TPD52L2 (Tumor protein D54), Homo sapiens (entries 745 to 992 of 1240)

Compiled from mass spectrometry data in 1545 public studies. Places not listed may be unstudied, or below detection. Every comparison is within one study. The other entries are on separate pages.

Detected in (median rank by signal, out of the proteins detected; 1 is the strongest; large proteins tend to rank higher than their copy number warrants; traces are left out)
SUP-T1 cells — #1100 of 2700 (2 studies, 760 to 1500)
occipital cortex — #1300 of 3800 (1 study)
transplanted colon organoids — #1500 of 4700 (1 study)
NLF cells — #1300 of 3600 (1 study)
left atrial appendage — #1000 of 2200 (1 study)
cortical neurons — #1000 of 2200 (1 study)
pleura — #1600 of 5500 (1 study)
heart — #1200 of 2800 (5 studies, 310 to 1600)
anterior lens capsule — #1600 of 5500 (1 study)
metastatic pancreatic ductal adenocarcinoma tumor — #1800 of 7000 (1 study)
NCI-H838 cells — #1200 of 3100 (1 study)
ALL-SIL cells — #1300 of 3300 (1 study)
skull — #1400 of 4200 (2 studies, 1200 to 1700)
tear fluid — #1200 of 3000 (5 studies, 930 to 1600)
A549 cells (Homo sapiens with Simian adenovirus Y25 with Severe acute respiratory syndrome coronavirus 2) — #1800 of 6400 (1 study)
WI-38 cells — #1100 of 2500 (1 study)
liver — #1500 of 4800 (18 studies, middle half 1400 to 2200)
UM-UC-3 cells — #1400 of 4100 (2 studies, 1000 to 1800)
blood serum — #820 of 1300 (1 study)
BPH1 cells — #890 of 1600 (1 study)
KM12L4a cells — #1700 of 5600 (1 study)
tubulointerstitium — #810 of 1300 (1 study)
gastric tumor tissue — #870 of 1500 (1 study)
iPSC-derived cortical neurons — #1700 of 5500 (2 studies, 1100 to 2200)
iPSC-derived podocytes — #1300 of 3400 (1 study)
HSMM-C3 cells — #1500 of 4100 (1 study)
glioblastoma stem cells — #1200 of 2900 (2 studies, 1100 to 1400)
ML-2 cells — #1700 of 5800 (1 study)
THP-1 macrophages (Homo sapiens with Vaccinia virus) — #1900 of 7200 (1 study)
cytotrophoblast progenitor cells — #1200 of 2900 (1 study)
CHME3 cells — #1400 of 3800 (1 study)
acute myeloid leukemia cells — #1500 of 4300 (1 study)
hippocampal graft (Homo sapiens with Mus musculus) — #2000 of 7600 (1 study)
cerebellum — #1400 of 3700 (5 studies, 790 to 1900)
OKF6/TERT1 cells — #1500 of 4100 (1 study)
LNCaP-abl cells — #1000 of 1900 (1 study)
PC-3 and PC-3M cells — #1200 of 2600 (1 study)
lung alveoli — #970 of 1700 (1 study)
white matter — #1400 of 3600 (3 studies, 910 to 1700)
saliva — #820 of 1200 (1 study)
pancreatic stroma — #1100 of 2000 (1 study)
midbrain organoids — #1600 of 4400 (2 studies, 1400 to 1700)
HEL cells — #1800 of 5500 (1 study)
P12-ICHIKAWA cells — #1400 of 3300 (1 study)
HSB-2 cells — #1400 of 3300 (1 study)
pelvis bone marrow — #1800 of 5500 (1 study)
meninges — #1300 of 2800 (2 studies, 1100 to 1400)
renal proximal tubular epithelial cells — #2100 of 7500 (1 study)
UPMD2 cells — #1400 of 3200 (1 study)
renal proximal tubular epithelial cells (Homo sapiens with BK polyomavirus) — #2100 of 7500 (1 study)
sputum — #1200 of 2200 (2 studies, 980 to 1400)
dentate gyrus — #1800 of 4900 (1 study)
OCI-Ly1 cells — #2300 of 7900 (1 study)
temporal artery — #1700 of 4200 (1 study)
monocyte-derived dendritic cells — #1200 of 2100 (1 study)
K029A cells — #2100 of 6600 (1 study)
KARPAS-45 cells — #1500 of 3400 (1 study)
LGG275 astrocytoma cells — #1900 of 5300 (1 study)
kidney tubules — #1900 of 5000 (1 study)
colon organoids — #1600 of 3300 (3 studies, 340 to 1700)
PEO1 cells — #2100 of 6300 (1 study)
hepatocyte spheroids — #1500 of 3200 (3 studies, 1500 to 2000)
ascending colon — #1300 of 2300 (1 study)
UPMM2 cells — #1500 of 3000 (1 study)
ACH-3P cells — #1400 of 2600 (1 study)
occipital artery — #1800 of 4200 (1 study)
diffuse intrinsic pontine glioma cells — #1400 of 2600 (1 study)
hepatocytes — #1800 of 4100 (7 studies, 1200 to 2200)
skeletal muscle — #1500 of 3100 (8 studies, middle half 1100 to 1900)
embryoid bodies — #2400 of 7200 (1 study)
thrombus — #1400 of 2300 (1 study)
CD4+ CAR-T cells — #2000 of 5100 (1 study)
VM-Cub-1 cells — #1400 of 2400 (1 study)
OCI-AML2 cells — #2100 of 5200 (2 studies, 1300 to 2800)
RH36 cells — #1900 of 4300 (1 study)
neural stem cell spheroids — #1500 of 2600 (1 study)
LOUCY cells — #1800 of 3600 (1 study)
HPB-ALL cells — #1700 of 3200 (1 study)
UPMM3 cells — #1700 of 3200 (1 study)
PEER cells — #1700 of 3400 (1 study)
epithelium overlying fibroblastic foci — #1500 of 2500 (1 study)
liver spheroids — #2300 of 5900 (1 study)
type 1 skeletal muscle fibers — #1300 of 1900 (1 study)
AML blasts — #2300 of 5800 (2 studies, 1000 to 3600)
skull bone marrow — #2000 of 4300 (1 study)
A673 cells — #2400 of 5900 (2 studies, 2000 to 2700)
retina — #2000 of 4100 (2 studies, 1200 to 2800)
olfactory bulb — #1700 of 3000 (2 studies, 1100 to 2300)
placental villi — #1800 of 3200 (1 study)
primary hepatocytes — #2200 of 4900 (3 studies, 1200 to 2300)
frontal lobe — #1700 of 3000 (1 study)
SaOS-2 cells — #2600 of 7000 (1 study)
CHLA-266 cells — #1700 of 2700 (1 study)
craniopharyngioma — #2000 of 3600 (1 study)
brainstem — #2100 of 4000 (1 study)
BT12 cells — #1600 of 2400 (1 study)
placental villi (Homo sapiens with Zika virus) — #1900 of 3200 (1 study)
small airway — #1700 of 2600 (1 study)
MUTZ-3 cells — #2200 of 4200 (1 study)
OMM2.3 cells — #2000 of 3300 (1 study)
SCaBER cells — #2500 of 5400 (1 study)
differentiated neural progenitor cells — #2700 of 5900 (1 study)
olfactory mucosa — #2000 of 3300 (1 study)
vertebra bone marrow — #2600 of 5400 (1 study)
MOLT-16 cells — #2000 of 3400 (1 study)
prostate tumor orthograft (Homo sapiens with Mus musculus) — #1900 of 3000 (1 study)
OV231 cells — #3100 of 7200 (1 study)
CD8+ CAR-T cells — #2900 of 6400 (1 study)
sperm — #2800 of 5000 (3 studies, 2700 to 5100)
TIG-3 cells — #3400 of 6700 (1 study)
HFF cells infected with parasites (Toxoplasma gondii with Homo sapiens) — #2800 of 4000 (1 study)
D283 Med cells — #5000 of 9600 (1 study)

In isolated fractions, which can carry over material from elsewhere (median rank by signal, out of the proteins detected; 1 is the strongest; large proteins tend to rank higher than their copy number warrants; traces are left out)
THP-1 macrophages, lipid droplets — #10 of 1600 (1 study)
SUM159PT cells, lipid droplets — #14 of 620 (1 study)
IMR-90 cells, soluble fraction — #120 of 7100 (1 study)
fibroblasts, mitochondria-enriched membranes — #150 of 3100 (1 study)
umbilical vein endothelial cells, mitochondria (Homo sapiens with Acinetobacter baumannii) — #140 of 2600 (1 study)
MDA-MB-231 cells, cytosol — #240 of 4200 (1 study)
BEAS-2B cells, cytoplasm — #260 of 3800 (1 study)
activated naive B cells, organelles — #95 of 470 (1 study)
SiHa cells, cytoplasm — #240 of 2200 (1 study)
Huh7 cells, polysomes (Homo sapiens with Dengue virus) — #160 of 880 (1 study)
WI-26 fibroblasts, culture medium — #240 of 2000 (1 study)
T-47D cells, extracellular vesicles — #150 of 690 (1 study)
stomach, ultrafiltrate below 10 kDa — #240 of 1700 (1 study)
endothelial cell-pericyte junctions, cell-cell junctions — #160 of 630 (1 study)
Huh7 cells, polysomes (Homo sapiens with Zika virus) — #200 of 960 (1 study)
myotubes, culture medium — #320 of 2500 (1 study)
brain microvascular endothelial cells, culture medium — #270 of 1700 (1 study)
hippocampus, RIPA buffer extract — #440 of 4200 (1 study)
MCF7 cells, membrane and organelle fraction — #290 of 1800 (1 study)
fibroblasts, mitochondria — #340 of 2300 (1 study)
PANC-1 cells, culture medium — #390 of 2800 (1 study)
engineered vascular tissue, soluble extract — #670 of 8100 (1 study)
16HBE14o- cells, extracellular vesicles — #260 of 1200 (1 study)
foreskin fibroblasts, cytoplasm — #580 of 5900 (1 study)
MDS-L cells, nucleus — #390 of 2400 (1 study)
K562 cells, lysosomes — #490 of 3700 (1 study)
HEK293F cells, cytoplasm — #610 of 5700 (1 study)
MDA-MB-231 cells, membranes — #530 of 4300 (1 study)
rhabdomyosarcoma cells, membranes — #540 of 4500 (1 study)
MDA-MB-231 cells, extracellular vesicles — #380 of 2000 (3 studies, 140 to 450)
HNSCC cell lines, culture medium — #470 of 3000 (1 study)
16HBE14o- cells, microvesicles (Homo sapiens with Mycobacteroides abscessus) — #590 of 4500 (1 study)
MCF7 cells, nucleus — #270 of 980 (1 study)
16HBE14o- cells, microvesicles — #540 of 3800 (1 study)
MDA-MB-231 cells, culture medium — #480 of 3000 (1 study)
neutrophils, cytosol — #350 of 1500 (1 study)
MIA PaCa-2 cells, membranes — #430 of 2300 (1 study)
NLF cells, plasma membrane — #590 of 4300 (1 study)
induced pluripotent stem cells, mitochondria-enriched membranes — #520 of 3300 (1 study)
pancreatic cancer cell lines, culture medium — #490 of 2900 (2 studies, 350 to 630)
LS1034 cells, culture medium — #700 of 5700 (1 study)
PC-3 cells, membranes — #640 of 4600 (1 study)
A549 cells, late endosomes (Homo sapiens with Influenza A virus) — #800 of 7200 (1 study)
HCT116 cells, cytoplasm — #520 of 3000 (2 studies, 480 to 550)
IMR-5 cells, plasma membrane — #640 of 4500 (1 study)
glioblastoma cells, culture medium — #470 of 2400 (1 study)
HS-5 cells, culture medium — #430 of 1900 (1 study)
MRC-5 cells, membranes — #520 of 2800 (1 study)
HCT116 cells, membranes — #610 of 3800 (1 study)
lung cancer cell lines, culture medium — #660 of 4100 (1 study)
pancreatic cancer cell lines, cell surface — #610 of 3600 (1 study)
colorectal cancer organoids, culture medium — #630 of 3700 (1 study)
HEK293 cells, soluble fraction — #680 of 4300 (1 study)
NBL-S cells, plasma membrane — #730 of 4800 (1 study)
fibroblasts, organelles — #880 of 6700 (1 study)
NCI-H358 cells in decellularized lung scaffold, extracellular matrix extract (Homo sapiens with Rattus norvegicus) — #590 of 3000 (1 study)
HBEC34-KT cells, culture medium — #410 of 1400 (1 study)
dental pulp stem cells, culture medium — #530 of 2300 (1 study)
A549 cells, early endosomes (Homo sapiens with Influenza A virus) — #960 of 7400 (1 study)
ARPE-19 cells, late endosomes — #550 of 2400 (1 study)
Caco-2 cells, culture medium — #500 of 2000 (1 study)
pancreatic stellate cells, culture medium — #520 of 2100 (1 study)
SK-N-BE(2)-C cells, plasma membrane — #820 of 4900 (1 study)
K562 cells, mitochondria — #660 of 3100 (1 study)
bone marrow mesenchymal stromal cells, culture medium — #520 of 1900 (1 study)
angular gyrus, sarkosyl-insoluble fraction — #1000 of 7500 (1 study)
fibroblasts, organelles (Homo sapiens with Murine respirovirus) — #970 of 6700 (1 study)
NB-EBC1 cells, plasma membrane — #840 of 5000 (1 study)
pancreatic ductal adenocarcinoma cells, secretome — #670 of 3100 (1 study)
stem cells from human exfoliated deciduous teeth, culture medium — #560 of 2100 (1 study)
MDA-MB-231 cells, sheddome supernatant — #550 of 2100 (1 study)
appendix, lysosome-enriched fraction — #570 of 2100 (1 study)
iPSC-derived astrocytes, culture medium — #690 of 3100 (1 study)
trophectoderm stem cells, nanovesicles — #560 of 2100 (1 study)
cancer-associated fibroblasts, culture medium — #790 of 4100 (1 study)
iPSC-derived astrocytes, extracellular vesicles (Homo sapiens with JC polyomavirus) — #750 of 3600 (1 study)
THP-1 cells, culture medium — #550 of 2000 (1 study)
MIA PaCa-2 cells, culture medium — #640 of 2600 (2 studies, 520 to 760)
adipocytes, mitochondria — #570 of 2000 (1 study)
HEK293 cells, culture medium — #640 of 2500 (1 study)
hippocampus, lysis buffer extract — #840 of 4300 (1 study)
iPSC-derived astrocytes, extracellular vesicles — #780 of 3600 (1 study)
colorectal cancer cell lines, culture medium — #820 of 4100 (1 study)
aorta, whole extract — #580 of 2000 (1 study)
BLaER1 cells, chromatin — #910 of 4800 (1 study)
fibroblasts, cytosol (Homo sapiens with Murine respirovirus) — #1000 of 5900 (1 study)
vascular smooth muscle cells, extracellular vesicles — #830 of 3900 (1 study)
seminal plasma, extracellular vesicles — #630 of 2200 (1 study)
HEK293T cells, extracellular vesicles — #820 of 3400 (2 studies, 590 to 1000)
fibroblasts, cytosol — #1100 of 6100 (1 study)
lung, soluble fraction — #680 of 2300 (1 study)
SH-SY5Y cells, plasma membrane — #980 of 4600 (1 study)
myoblasts, membranes — #790 of 3000 (1 study)
U2OS cells, mitochondria-enriched membranes — #910 of 3900 (1 study)
retina, RIPA buffer extract — #1000 of 4600 (1 study)
HCT116 cells, nucleus — #960 of 4100 (2 studies, 860 to 1100)
U2OS cells, mitochondrial membranes — #930 of 3600 (1 study)
HEK293 cells, cytosol — #920 of 3500 (1 study)
SK-N-AS cells, plasma membrane — #1000 of 4400 (1 study)
SW480 cells, culture medium — #1100 of 5100 (1 study)
retina, lysis buffer extract — #1100 of 4400 (1 study)
naive pluripotent stem cells, chromatin — #1200 of 5600 (1 study)
Kelly cells, plasma membrane — #970 of 3400 (1 study)
LAPC-4 cells, extracellular vesicles — #1300 of 5600 (1 study)
Jurkat cells, extracellular vesicles — #1100 of 4600 (1 study)
Huh7 cells, cytoplasm — #1300 of 5700 (1 study)
neuroblastoma xenograft, plasma membrane — #1100 of 4300 (1 study)
K562 cells, NP-40-soluble fraction — #1600 of 5400 (1 study)
cerebral cortex, synaptoneurosomes — #1600 of 5400 (1 study)
glioblastoma cells, mitochondria-associated membranes — #2100 of 7500 (1 study)

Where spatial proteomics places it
cytosol — U2OS cells, NCI-H1568 cells, NCI-H1975 cells, NCI-H2009 cells, NCI-H727 cells, HFFF2 cells, SGBS adipocytes, SGBS preadipocytes, THP-1 cells, HaCaT cells, CFBE41o- cells, A549 cells

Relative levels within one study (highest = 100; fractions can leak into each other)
pleura cancer cell lines 100, kidney cancer cell lines 98, haematopoietic and lymphoid cancer cell lines 90, large intestine cancer cell lines 82, down to bone cancer cell lines 41
HCC1419 cells 100, MCF7 cells 42, BT-20 cells 39, SUM149PT cells 38, down to CAL-51 cells 22
hepatic stellate cells 100, liver sinusoidal endothelial cells 92, Kupffer cells 62, hepatocytes 14
foreskin fibroblasts 100, induced pluripotent stem cells 36, embryoid bodies 30
HT-29 cells 100, RKO cells 80, induced pluripotent stem cells 31
foreskin fibroblasts 100, embryoid bodies 48, embryonic stem cells 46
foreskin fibroblasts 100, embryoid bodies 61, embryonic stem cells 51
PL-21 cells 100, Mono-Mac-6 cells 91, NB4 cells 85, MM1 cells 83, down to ML-2 cells 22
SK-MEL-3 cells 100, RPMI-7951 cells 74, SK-MEL-1 cells 62, A375 cells 59, down to SH-4 cells 32
NALL-1 cells 100, ALL-PO cells 100, COG-LL-394h cells 88, MHH-CALL-4 cells 81, down to MOLT-17 cells 30
SU.86.86 cells 100, KYSE-270 cells 74, COR-L24 cells 59, TT cells 33
AsPC-1 cells 100, Hs 766T cells 94, PL45 cells 60, MIA PaCa-2 cells 48
foreskin fibroblasts 100, 2102Ep cells 44, embryonic stem cells 32
Caco-2 cells membranes 100, PNT2 cells membranes 24, SK-BR-3 cells membranes 20
iPSC-derived endothelial cells 100, HUVEC 94, induced pluripotent stem cells 48
fractions of trophectoderm stem cells: whole 100, nanovesicles 78, extracellular vesicles 48
CAL-33 cells 100, SK-N-AS cells 84, Jurkat cells 33, HEK293T cells 31
HCT116 cells 100, RPE1 cells 68, U2OS cells 52, HEK293T cells 35
SNU-182 cells 100, HepG2 cells 99, HuH-1 cells 92, PH5CH hepatocytes 86, down to HLF cells 41
MCF7 cells 100, NCI-H2030 cells 75, BLM cells 61, SK-MEL-147 cells 58, down to Jurkat cells 19
U266 cells extracellular vesicles 100, MM.1S cells extracellular vesicles 34, H929 cells extracellular vesicles 7
SW1990 cells 100, AsPC-1 cells 90, Panc 10.05 cells 68, MIA PaCa-2 cells 33, down to PANC-1 cells 24
SNU-182 cells 100, HepG2 cells 99, HuH-1 cells 92, PH5CH cells 85, down to HLF cells 40
OVSAHO cells 100, CaOV3 cells 98, KURAMOCHI cells 81, JHOC-5 cells 74, down to A2780 cells 34
bone marrow reticulocytes 100, reticulocytes 23